== Phosphatidylinositol 5-phosphate 4-kinase type-2 gamma (Pip4k2c), Rattus norvegicus ==

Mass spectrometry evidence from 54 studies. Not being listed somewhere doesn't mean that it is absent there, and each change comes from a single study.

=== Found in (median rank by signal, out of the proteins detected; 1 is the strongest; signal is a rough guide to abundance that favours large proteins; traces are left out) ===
* RCS cells — no. 610 of 3400 (1 study)
* medial prefrontal cortex — no. 800 of 4500 (1 study)
* INS-1 cells — no. 850 of 5000 (1 study)
* cultured neuronal cells — no. 1100 of 6300 (1 study)
* INS-1E cells — no. 1200 of 6300 (2 studies)
* PC12 cells — no. 1100 of 3600 (3 studies, 660 to 2000)
* frontal cortex — no. 1500 of 5800 (2 studies, 1300 to 1700)
* kidney tubules — no. 1600 of 5900 (1 study)
* INS-1 832/13 cells — no. 1200 of 3200 (1 study)
* thymus — no. 1500 of 3800 (1 study)
* brain — no. 1400 of 3100 (6 studies, 780 to 1900)
* visual cortex — no. 1100 of 1900 (1 study)
* neocortex — no. 1500 of 3300 (1 study)
* kidney — no. 1700 of 4000 (6 studies, 1400 to 2700)
* hippocampus — no. 1900 of 4800 (7 studies, 1400 to 2600)
* cerebral cortex — no. 1700 of 3900 (1 study)
* urine — no. 1200 of 1900 (1 study)
* R28 cells — no. 1900 of 4200 (1 study)
* spinal cord — no. 2300 of 5500 (4 studies, 1800 to 4200)
* neurointermediate lobe of pituitary — no. 2700 of 7400 (2 studies)
* submandibular gland — no. 2200 of 4700 (1 study)
* cardiomyocytes — no. 2400 of 5500 (1 study)
* lateral septum — no. 2000 of 3800 (1 study)
* testis — no. 1800 of 2900 (3 studies, 1800 to 3500)
* glomerulus — no. 2700 of 6200 (1 study)
* NR8383 cells — no. 2700 of 6000 (1 study)
* heart — no. 2900 of 6400 (3 studies, 2500 to 4200)
* nucleus accumbens — no. 2900 of 5900 (2 studies, 2000 to 3700)
* right atrium — no. 2800 of 5700 (1 study)
* left atrium — no. 2900 of 5600 (1 study)
* medial amygdala — no. 2800 of 4500 (1 study)
* heart left ventricle — no. 2700 of 3900 (1 study)
* cortical neurons — no. 3000 of 4700 (1 study)
* heart primordium — no. 3700 of 7200 (1 study)
* primitive heart tube — no. 3800 of 7100 (1 study)
* liver — no. 3100 of 4600 (3 studies, 870 to 4100)
* left ventricle — no. 3400 of 5400 (1 study)
* bone marrow mesenchymal stromal cells — no. 4000 of 7300 (1 study)
* right ventricle — no. 3400 of 5300 (1 study)

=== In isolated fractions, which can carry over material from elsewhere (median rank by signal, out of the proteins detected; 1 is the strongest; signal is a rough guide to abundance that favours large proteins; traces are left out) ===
* INS-1E cells, cytoplasm — no. 650 of 6800 (1 study)
* INS-1E cells, nucleus — no. 2300 of 9300 (1 study)
* frontal cortex, synaptosomes — no. 1900 of 6700 (1 study)
* INS-1E cells, membranes — no. 2700 of 9300 (1 study)

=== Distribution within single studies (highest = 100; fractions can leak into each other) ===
* fractions of INS-1E cells: cytoplasm 100, whole 36, nucleus 17, membranes 11

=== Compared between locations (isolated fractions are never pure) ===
* cytoplasm vs total lysate [Rattus norvegicus INS-1E cells]: 2-fold higher (n=3)
* membrane fraction vs total lysate [Rattus norvegicus INS-1E cells]: 4.1-fold lower (n=3)
* nucleus vs total lysate [Rattus norvegicus INS-1E cells]: 2.3-fold lower (n=3)
* kidney vs lung [Rattus norvegicus]: 3.6-fold higher (n=8, technical repeats)
* tubules vs glomeruli, after ex vivo perifusion [Rattus norvegicus]: 3.2-fold higher (n=3)
* left atrium vs left ventricle [heart tissue of rats]: 1.7-fold higher (n=3)
* liver vs brain [Rattus norvegicus]: 6-fold lower (n=8, technical repeats)
* lung vs kidney [Rattus norvegicus]: 2-fold lower (n=4)
* right atrium vs right ventricle [heart tissue of rats]: 1.7-fold higher (n=3)